# NCU01702 Nuclear pore protein, Neurospora crassa

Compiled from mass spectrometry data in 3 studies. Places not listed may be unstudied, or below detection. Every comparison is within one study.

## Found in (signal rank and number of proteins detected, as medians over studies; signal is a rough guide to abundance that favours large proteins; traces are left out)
* conidia; rank 460 of 3600 (1 study)
* mycelium; rank 630 of 3600 (1 study)
* cultured cells; rank 890 of 3200 (2 studies, 610 to 1200)